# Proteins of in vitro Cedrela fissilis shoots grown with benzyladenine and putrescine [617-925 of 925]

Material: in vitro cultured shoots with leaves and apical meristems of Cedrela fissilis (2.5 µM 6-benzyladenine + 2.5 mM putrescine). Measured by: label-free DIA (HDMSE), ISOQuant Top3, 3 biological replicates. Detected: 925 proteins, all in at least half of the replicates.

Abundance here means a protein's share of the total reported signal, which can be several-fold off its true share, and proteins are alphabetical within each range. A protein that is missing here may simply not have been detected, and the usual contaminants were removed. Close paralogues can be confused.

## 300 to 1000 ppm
Eukaryotic initiation factor 4A-14 (Ce_fissilis.000055.1); Ras-related protein RABA5a (Ce_fissilis.000226.1); Basic secretory protease (Ce_fissilis.000292.1); Serine/threonine-protein phosphatase 2A 65 kDa regulatory subunit A beta isoform (Ce_fissilis.000319.1); Uclacyanin-3 (Ce_fissilis.000569.1); Dihydroxy-acid dehydratase, chloroplastic (Ce_fissilis.000685.1); Putative glycosyl hydrolase of unknown function (DUF1680) (Ce_fissilis.000696.1); 3-phosphoshikimate 1-carboxyvinyltransferase, chloroplastic (Ce_fissilis.000736.1); Phosphoribosylformylglycinamidine cyclo-ligase, chloroplastic/mitochondrial (Ce_fissilis.001096.1); Ras-related protein Rab7 (Ce_fissilis.001393.1); D-3-phosphoglycerate dehydrogenase 2, chloroplastic (Ce_fissilis.001617.1).
Inositol-3-phosphate synthase (Ce_fissilis.001629.1); Soluble inorganic pyrophosphatase 6, chloroplastic (Ce_fissilis.002278.1); Tobamovirus multiplication protein 2A (Ce_fissilis.002283.1); Enolase 1, chloroplastic (Ce_fissilis.002488.1); Tropinone reductase homolog (Ce_fissilis.002549.1); Chlorophyll a-b binding protein CP24 10A, chloroplastic (Ce_fissilis.003105.1); Heme-binding-like protein At3g10130, chloroplastic (Ce_fissilis.003443.1); Putative oxidoreductase C1F5.03c (Ce_fissilis.003469.1); UDP-D-apiose/UDP-D-xylose synthase 2 (Ce_fissilis.003776.1); Glucan endo-1,3-beta-glucosidase, basic vacuolar isoform (Ce_fissilis.003975.1); ACT domain-containing protein ACR11 (Ce_fissilis.004076.1).
(+)-neomenthol dehydrogenase (Ce_fissilis.004297.3); S-adenosylmethionine synthase 1 (Ce_fissilis.004789.1); Aromatic aminotransferase ISS1 (Ce_fissilis.004804.1); Alanine aminotransferase 2, mitochondrial (Ce_fissilis.005239.1); Transketolase-2, chloroplastic (Ce_fissilis.005337.1); Fasciclin-like arabinogalactan protein 11 (Ce_fissilis.005370.1); LL-diaminopimelate aminotransferase, chloroplastic (Ce_fissilis.005689.1); Leucine-rich repeat receptor-like protein kinase PXC2 (Ce_fissilis.006001.1); Probable plastid-lipid-associated protein 8, chloroplastic (Ce_fissilis.006901.1); Ras-related protein RABF2a (Ce_fissilis.007017.1); Protein transport protein SEC31 homolog B (Ce_fissilis.007256.1).
Probable N-acetyl-gamma-glutamyl-phosphate reductase, chloroplastic (Ce_fissilis.007814.1); Putative 3,4-dihydroxy-2-butanone kinase (Ce_fissilis.008066.1); Probable calcium-binding protein CML13 (Ce_fissilis.010249.1); Berberine bridge enzyme-like 24 (Ce_fissilis.010325.2); 14-3-3 protein 4 (Ce_fissilis.010535.1); Dihydrolipoyllysine-residue succinyltransferase component of 2-oxoglutarate dehydrogenase complex 2, mitochondrial (Ce_fissilis.010676.1); Short-chain dehydrogenase reductase 3b (Ce_fissilis.010692.1); Protein DNA-DAMAGE INDUCIBLE 1 (Ce_fissilis.010805.1); Tropinone reductase homolog At5g06060 (Ce_fissilis.010976.1); Histone deacetylase 5 (Ce_fissilis.010986.2); Protein MET1, chloroplastic (Ce_fissilis.011400.1).
SEC12-like protein 2 (Ce_fissilis.012042.1); Actin (Ce_fissilis.012078.1); ADP-ribosylation factor-like protein 8a (Ce_fissilis.012754.1); Macro domain-containing protein XCC3184 (Ce_fissilis.012884.1); Glyoxylate/succinic semialdehyde reductase 2, chloroplastic (Ce_fissilis.012926.1); Uncharacterized protein At5g48480 (Ce_fissilis.013114.1); Kunitz trypsin inhibitor 2 (Ce_fissilis.013196.1); Aspartyl protease family protein At5g10770 (Ce_fissilis.013202.1); Protease Do-like 8, chloroplastic (Ce_fissilis.013593.1); DNA damage-repair/toleration protein DRT100 (Ce_fissilis.013717.1); NAC domain-containing protein 2 (Ce_fissilis.014369.1).
4-diphosphocytidyl-2-C-methyl-D-erythritol kinase, chloroplastic/chromoplastic (Ce_fissilis.015165.1); GDSL esterase/lipase At5g33370 (Ce_fissilis.015258.1); Auxin-induced in root cultures protein 12 (Ce_fissilis.015339.1); 1-aminocyclopropane-1-carboxylate oxidase (Ce_fissilis.015354.1); GEM-like protein 1 (Ce_fissilis.015494.1); Calreticulin-1 (Ce_fissilis.015546.1); Secoisolariciresinol dehydrogenase (Ce_fissilis.015866.2); Probable acetyl-CoA acetyltransferase, cytosolic 2 (Ce_fissilis.015933.1); Tropinone reductase homolog At2g29170 (Ce_fissilis.016181.1); Putative lactoylglutathione lyase (Ce_fissilis.016305.1); Ribulose-phosphate 3-epimerase, cytoplasmic isoform (Ce_fissilis.016449.1).
Probable carboxylesterase 120 (Ce_fissilis.016867.1); Non-specific phospholipase C3 (Ce_fissilis.016916.1); Protein STRICTOSIDINE SYNTHASE-LIKE 4 (Ce_fissilis.017138.1); Pathogenesis-related protein 1 (Ce_fissilis.017211.1); Oligouridylate-binding protein 1B (Ce_fissilis.017274.2); Acetyl-coenzyme A carboxylase carboxyl transferase subunit beta, chloroplastic (Ce_fissilis.017422.1); Epoxide hydrolase A (Ce_fissilis.017834.1); 2-keto-3-deoxy-L-rhamnonate aldolase (Ce_fissilis.017839.2); Cysteine proteinase inhibitor (Ce_fissilis.018028.1); Protein DJ-1 homolog B (Ce_fissilis.018079.3); Probable 3-hydroxyisobutyrate dehydrogenase, mitochondrial (Ce_fissilis.018195.1).
Probable 3-hydroxyisobutyrate dehydrogenase, mitochondrial (Ce_fissilis.018195.2); Probable cysteine protease RD21C (Ce_fissilis.018301.1); ATP-dependent Clp protease proteolytic subunit-related protein 4, chloroplastic (Ce_fissilis.018432.1); Uncharacterized protein At2g39795, mitochondrial (Ce_fissilis.018594.1); 14-3-3-like protein D (Ce_fissilis.018774.1); Bifunctional L-3-cyanoalanine synthase/cysteine synthase D1 (Ce_fissilis.018908.1); Ce_fissilis.018951.1; Electron transfer flavoprotein subunit alpha, mitochondrial (Ce_fissilis.019012.1).

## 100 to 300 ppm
6-phosphogluconate dehydrogenase, decarboxylating 2 (Ce_fissilis.000080.1); Polyubiquitin (Ce_fissilis.000097.1); Ce_fissilis.000154.1; Beta-hexosaminidase 1 (Ce_fissilis.000204.1); Xanthoxin dehydrogenase (Ce_fissilis.000230.1); UDP-glucose 6-dehydrogenase 1 (Ce_fissilis.000235.1); Signal recognition particle 43 kDa protein, chloroplastic (Ce_fissilis.000349.1); Probable NAD(P)H dehydrogenase (quinone) FQR1-like 2 (Ce_fissilis.000407.1); Tryptophan synthase alpha chain, chloroplastic (Ce_fissilis.000495.2); Protein TIC 62, chloroplastic (Ce_fissilis.000726.3); Probable carboxylesterase 18 (Ce_fissilis.000728.1); Thioredoxin X, chloroplastic (Ce_fissilis.000751.2); Heparanase-like protein 1 (Ce_fissilis.000754.1); Peptidyl-prolyl cis-trans isomerase CYP19-3 (Ce_fissilis.001041.1); GTP-binding protein SAR1A (Ce_fissilis.001060.1); Dihydrolipoyllysine-residue acetyltransferase component 2 of pyruvate dehydrogenase complex, mitochondrial (Ce_fissilis.001068.1); Probable polygalacturonase (Ce_fissilis.001160.1); GDSL esterase/lipase 2 (Ce_fissilis.001213.1); Protoporphyrinogen oxidase 1, chloroplastic (Ce_fissilis.001285.1); Probable inactive ATP-dependent zinc metalloprotease FTSHI 3, chloroplastic (Ce_fissilis.001347.1); NADP-dependent glyceraldehyde-3-phosphate dehydrogenase (Ce_fissilis.001377.3); Mitochondrial import receptor subunit TOM40-1 (Ce_fissilis.001378.1); Monocopper oxidase-like protein SKU5 (Ce_fissilis.002034.1); Hypersensitive-induced reaction 1 protein (Ce_fissilis.002051.1); Probable xyloglucan endotransglucosylase/hydrolase protein 27 (Ce_fissilis.002068.1); Formate dehydrogenase, mitochondrial (Ce_fissilis.002280.1); Caffeic acid 3-O-methyltransferase (Ce_fissilis.002282.1).
Phytochrome-associated serine/threonine-protein phosphatase (Ce_fissilis.002284.1); Subtilisin-like protease SBT1.6 (Ce_fissilis.002306.1); Ras-related protein RABC2a (Ce_fissilis.002546.1); Ras-related protein RABA1f (Ce_fissilis.002646.1); Hexokinase-2, chloroplastic (Ce_fissilis.002664.1); Uracil phosphoribosyltransferase (Ce_fissilis.002787.1); GDSL esterase/lipase At1g09390 (Ce_fissilis.003001.1); Formate--tetrahydrofolate ligase (Ce_fissilis.003264.1); Enoyl-[acyl-carrier-protein] reductase, mitochondrial (Ce_fissilis.003449.2); Cyanate hydratase (Ce_fissilis.003687.1); Putative G3BP-like protein (Ce_fissilis.003957.1); Transaldolase (Ce_fissilis.004237.1); Ubiquitin-like domain-containing protein CIP73 (Ce_fissilis.004592.1); 2-dehydro-3-deoxyphosphooctonate aldolase 1 (Ce_fissilis.004678.1); ABC transporter I family member 6, chloroplastic (Ce_fissilis.004702.1); Chloroplast processing peptidase (Ce_fissilis.005488.1); Thiamine thiazole synthase 2, chloroplastic (Ce_fissilis.005771.1); Protein TIC 40, chloroplastic (Ce_fissilis.005782.1); GDSL esterase/lipase At5g18430 (Ce_fissilis.005929.1); GDSL esterase/lipase At5g33370 (Ce_fissilis.005930.1); Epoxide hydrolase A (Ce_fissilis.005981.1); Tubulin alpha-3 chain (Ce_fissilis.006082.1); Glyceraldehyde-3-phosphate dehydrogenase, cytosolic (Ce_fissilis.006148.1); Aspartyl protease family protein At5g10770 (Ce_fissilis.006205.1); Caffeoyl-CoA O-methyltransferase 1 (Ce_fissilis.006261.1); 30S ribosomal protein 2, chloroplastic (Ce_fissilis.006346.1); Basic form of pathogenesis-related protein 1 (Ce_fissilis.006501.1).
Ce_fissilis.006593.1; Betaine aldehyde dehydrogenase 1, chloroplastic (Ce_fissilis.006783.1); DNA repair RAD52-like protein 1, mitochondrial (Ce_fissilis.006821.2); Stress-response A/B barrel domain-containing protein At5g22580 (Ce_fissilis.006853.1); Basic transcription factor 3 (Ce_fissilis.007025.1); Trafficking protein particle complex subunit 1 (Ce_fissilis.007225.1); Peroxiredoxin Q, chloroplastic (Ce_fissilis.007285.1); Adenine phosphoribosyltransferase 1, chloroplastic (Ce_fissilis.007583.1); CBS domain-containing protein CBSX1, chloroplastic (Ce_fissilis.007590.1); 26S proteasome non-ATPase regulatory subunit 8 homolog A (Ce_fissilis.007644.1); Thylakoid lumenal 17.4 kDa protein, chloroplastic (Ce_fissilis.007709.1); Sorbitol dehydrogenase (Ce_fissilis.007803.1); Protein SUPPRESSOR OF QUENCHING 1, chloroplastic (Ce_fissilis.007876.2); Actin-related protein 4 (Ce_fissilis.007894.1); Proteasome subunit beta type-3-A (Ce_fissilis.008309.1); ATP synthase gamma chain, chloroplastic (Ce_fissilis.008775.1); Bifunctional aspartate aminotransferase and glutamate/aspartate-prephenate aminotransferase (Ce_fissilis.008783.1); Bifunctional aspartate aminotransferase and glutamate/aspartate-prephenate aminotransferase (Ce_fissilis.008783.2); Probable xyloglucan endotransglucosylase/hydrolase protein B (Ce_fissilis.008896.1); ATP-dependent (S)-NAD(P)H-hydrate dehydratase (Ce_fissilis.008972.1); ATP-dependent zinc metalloprotease FTSH 2, chloroplastic (Ce_fissilis.009048.1); Xyloglucan endotransglucosylase/hydrolase protein 22 (Ce_fissilis.009061.1); Phosphoglucomutase, cytoplasmic (Ce_fissilis.009200.1); Probable cinnamyl alcohol dehydrogenase 9 (Ce_fissilis.009303.1); ATP synthase subunit beta, mitochondrial (Ce_fissilis.009377.1); Universal stress protein A-like protein (Ce_fissilis.009533.1); Thylakoid lumenal 16.5 kDa protein, chloroplastic (Ce_fissilis.009585.1).
EG45-like domain containing protein (Ce_fissilis.009589.1); Cysteine synthase, chloroplastic/chromoplastic (Ce_fissilis.009651.2); Chaperonin CPN60-2, mitochondrial (Ce_fissilis.009699.1); Aspartic proteinase-like protein 2 (Ce_fissilis.010059.1); Expansin-like B1 (Ce_fissilis.010254.1); RNA-binding KH domain-containing protein PEPPER (Ce_fissilis.010263.1); Transaldolase (Ce_fissilis.010318.1); Uncharacterized protein At4g28440 (Ce_fissilis.010324.1); Lactoylglutathione lyase (Ce_fissilis.010412.1); 3-isopropylmalate dehydratase large subunit, chloroplastic (Ce_fissilis.010435.1); NADPH-dependent oxidoreductase 2-alkenal reductase (Ce_fissilis.010530.1); Superoxide dismutase (Ce_fissilis.010672.2); MFP1 attachment factor 1 (Ce_fissilis.010718.1); Ras-related protein RABA1f (Ce_fissilis.010874.1); Enoyl-[acyl-carrier-protein] reductase (Ce_fissilis.011057.1); WD repeat-containing protein VIP3 (Ce_fissilis.011187.1); EG45-like domain containing protein 2 (Ce_fissilis.011188.1); 3-oxoacyl-[acyl-carrier-protein] synthase II, chloroplastic (Ce_fissilis.011254.2); Uncharacterized protein At1g32220, chloroplastic (Ce_fissilis.011309.1); UDP-glucose 6-dehydrogenase 1 (Ce_fissilis.011362.1); Pyridoxal phosphate homeostasis protein (Ce_fissilis.011366.1); Serine/threonine-protein phosphatase PP2A catalytic subunit (Ce_fissilis.011707.1); Ras-related protein RABH1b (Ce_fissilis.011761.2); NADH-cytochrome b5 reductase-like protein (Ce_fissilis.011805.1); Plant UBX domain-containing protein 5 (Ce_fissilis.011845.1); Haloalkane dehalogenase (Ce_fissilis.011869.1); Probable polygalacturonase (Ce_fissilis.012091.1).
NADP-dependent malic enzyme (Ce_fissilis.012161.1); Single-stranded DNA-binding protein WHY2, mitochondrial (Ce_fissilis.012174.1); Transcription factor Pur-alpha 1 (Ce_fissilis.012207.1); Bifunctional dTDP-4-dehydrorhamnose 3,5-epimerase/dTDP-4-dehydrorhamnose reductase (Ce_fissilis.012355.1); PsbP domain-containing protein 4, chloroplastic (Ce_fissilis.012487.1); Red chlorophyll catabolite reductase, chloroplastic (Ce_fissilis.012520.1); Pyruvate kinase, cytosolic isozyme (Ce_fissilis.012678.1); Heat shock cognate 70 kDa protein 2 (Ce_fissilis.012697.1); Probable polygalacturonase (Ce_fissilis.012774.1); Probable 3-hydroxyisobutyrate dehydrogenase-like 2, mitochondrial (Ce_fissilis.012830.2); NADH dehydrogenase [ubiquinone] 1 alpha subcomplex subunit 9, mitochondrial (Ce_fissilis.012940.1); Glutathione S-transferase L3 (Ce_fissilis.012967.2); Pto-interacting protein 1 (Ce_fissilis.013031.1); Aspartic proteinase A1 (Ce_fissilis.013078.1); UPF0603 protein At1g54780, chloroplastic (Ce_fissilis.013080.1); NADP-dependent malic enzyme (Ce_fissilis.013135.1); Heat shock cognate 70 kDa protein (Ce_fissilis.013185.1); Probable aquaporin PIP1-2 (Ce_fissilis.013279.1); Glutamine synthetase nodule isozyme (Ce_fissilis.013307.1); Aconitate hydratase, cytoplasmic (Ce_fissilis.013330.1); Probable inactive purple acid phosphatase 27 (Ce_fissilis.013421.1); Aspartyl protease family protein 2 (Ce_fissilis.013426.1); Probable aldehyde dehydrogenase (Ce_fissilis.013428.1); Delta-1-pyrroline-5-carboxylate dehydrogenase 12A1, mitochondrial (Ce_fissilis.013428.3); Probable aldehyde dehydrogenase (Ce_fissilis.013428.4); Pyridoxal kinase (Ce_fissilis.013594.1); UPF0587 protein C1orf123 homolog (Ce_fissilis.013656.1).
Peroxidase 4 (Ce_fissilis.013768.1); Protein HOTHEAD (Ce_fissilis.013865.1); Ketohexokinase (Ce_fissilis.014105.1); Serine/threonine-protein phosphatase PP2A-3 catalytic subunit (Ce_fissilis.014280.2); Ce_fissilis.014316.1; Isocitrate dehydrogenase (Ce_fissilis.014602.1); Lachrymatory-factor synthase (Ce_fissilis.014688.1); Probable NADH dehydrogenase [ubiquinone] 1 alpha subcomplex subunit 5, mitochondrial (Ce_fissilis.014756.1); Methionine gamma-lyase (Ce_fissilis.014973.1); S-formylglutathione hydrolase (Ce_fissilis.014984.2); Succinate dehydrogenase subunit 6, mitochondrial (Ce_fissilis.015355.1); Alpha-L-fucosidase 3 (Ce_fissilis.015371.1); Alpha-amylase (Ce_fissilis.015584.1); Beta-galactosidase 10 (Ce_fissilis.015677.1); (S)-2-hydroxy-acid oxidase GLO1 (Ce_fissilis.015713.1); Homoserine kinase (Ce_fissilis.015744.1); Probable serine protease EDA2 (Ce_fissilis.015802.1); 30S ribosomal protein S6 alpha, chloroplastic (Ce_fissilis.016018.1); Homocysteine S-methyltransferase 3 (Ce_fissilis.016248.1); 12-oxophytodienoate reductase 2 (Ce_fissilis.016610.2); Probable UDP-arabinopyranose mutase 2 (Ce_fissilis.016675.1); 26S proteasome non-ATPase regulatory subunit 4 homolog (Ce_fissilis.016781.1); Dihydrolipoyllysine-residue acetyltransferase component 5 of pyruvate dehydrogenase complex, chloroplastic (Ce_fissilis.017020.1); GDSL esterase/lipase At2g04570 (Ce_fissilis.017129.1); Short-chain dehydrogenase reductase 3b (Ce_fissilis.017206.1); Pathogenesis-related protein 1 (Ce_fissilis.017212.1); Eukaryotic translation initiation factor 3 subunit H (Ce_fissilis.017291.1).
Mitochondrial outer membrane protein porin 4 (Ce_fissilis.017338.1); Carbamoyl-phosphate synthase small chain, chloroplastic (Ce_fissilis.017444.1); RNA-binding protein CP33, chloroplastic (Ce_fissilis.017489.2); Ce_fissilis.017696.1; Proteasome subunit beta type-7-B (Ce_fissilis.017755.1); Histidinol dehydrogenase, chloroplastic (Ce_fissilis.017817.1); 2-haloacrylate reductase (Ce_fissilis.017826.1); Flagellar radial spoke protein 5 (Ce_fissilis.017877.1); Omega-amidase, chloroplastic (Ce_fissilis.018158.1); Proteasome subunit alpha type-6 (Ce_fissilis.018172.1); Proteasome subunit alpha type-6 (Ce_fissilis.018172.2); Importin subunit alpha-2 (Ce_fissilis.018173.1); Nitrogen regulatory protein P-II homolog (Ce_fissilis.018433.1); Probable fructokinase-7 (Ce_fissilis.018544.1); Protoporphyrinogen oxidase 2, chloroplastic/mitochondrial (Ce_fissilis.018658.1); ATP-dependent Clp protease proteolytic subunit-related protein 1, chloroplastic (Ce_fissilis.018666.1); Thylakoid lumenal protein TL20.3, chloroplastic (Ce_fissilis.018680.1); 3-oxoacyl-[acyl-carrier-protein] synthase III, chloroplastic (Ce_fissilis.018749.1); Phosphoglycolate phosphatase 2 (Ce_fissilis.018831.1); PsbP domain-containing protein 3, chloroplastic (Ce_fissilis.019014.2); Farnesylcysteine lyase (Ce_fissilis.019104.1); 3-hydroxyisobutyryl-CoA hydrolase-like protein 1, mitochondrial (Ce_fissilis.019176.2); Demethylmenaquinone methyltransferase (Ce_fissilis.019177.1).

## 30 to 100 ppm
UDP-glucose 6-dehydrogenase 5 (Ce_fissilis.000234.1); Protochlorophyllide reductase, chloroplastic (Ce_fissilis.000324.1); Wound-induced protein WIN2 (Ce_fissilis.000573.1); Probable plastid-lipid-associated protein 4, chloroplastic (Ce_fissilis.001012.1); D-3-phosphoglycerate dehydrogenase 3, chloroplastic (Ce_fissilis.001088.1); Elongation factor Tu, mitochondrial (Ce_fissilis.001261.1); NADP-dependent glyceraldehyde-3-phosphate dehydrogenase (Ce_fissilis.001377.2); Pyrophosphate--fructose 6-phosphate 1-phosphotransferase subunit beta (Ce_fissilis.001873.1); Heat shock cognate 70 kDa protein (Ce_fissilis.002922.1); Copper chaperone for superoxide dismutase, chloroplastic/cytosolic (Ce_fissilis.003586.1); (+)-neomenthol dehydrogenase (Ce_fissilis.004297.4).
Chlorophyll a-b binding protein 16, chloroplastic (Ce_fissilis.005035.1); Glucan endo-1,3-beta-glucosidase, basic isoform (Ce_fissilis.005316.1); Beta-glucosidase BoGH3B (Ce_fissilis.005621.1); 2-hydroxyacyl-CoA lyase (Ce_fissilis.006652.1); Ras-related protein Rab11A (Ce_fissilis.006907.1); Chlorophyll a-b binding protein CP29.3, chloroplastic (Ce_fissilis.008189.1); Glutamine synthetase cytosolic isozyme 2 (Ce_fissilis.008404.1); ATP-dependent zinc metalloprotease FTSH, chloroplastic (Ce_fissilis.010661.1); Phosphoglucomutase, chloroplastic (Ce_fissilis.011316.1); Actin-97 (Ce_fissilis.012078.2); Mitochondrial carnitine/acylcarnitine carrier-like protein (Ce_fissilis.012378.1).
T-complex protein 1 subunit theta (Ce_fissilis.012740.1); Ras-related protein RABC1 (Ce_fissilis.012813.1); Putative 12-oxophytodienoate reductase 11 (Ce_fissilis.013637.1); Delta-aminolevulinic acid dehydratase 1, chloroplastic (Ce_fissilis.014909.1); Hypersensitive-induced response protein 1 (Ce_fissilis.015062.1); Aspartate aminotransferase, chloroplastic (Ce_fissilis.015643.1); Probable lactoylglutathione lyase, chloroplastic (Ce_fissilis.016304.2); Ce_fissilis.016594.1; Ce_fissilis.016595.1; Dipeptidyl aminopeptidase BIII (Ce_fissilis.018441.1); GDSL esterase/lipase CPRD49 (Ce_fissilis.018523.1).
PsbP domain-containing protein 1, chloroplastic (Ce_fissilis.018852.2); Fructose-1,6-bisphosphatase, chloroplastic (Ce_fissilis.018977.1).

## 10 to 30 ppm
Protein transport protein SEC13 homolog B (Ce_fissilis.003056.1); Ras-related protein RABA3 (Ce_fissilis.009955.1); Protein TRIGALACTOSYLDIACYLGLYCEROL 2, chloroplastic (Ce_fissilis.011580.1); Ras-related protein RABA5d (Ce_fissilis.015416.1).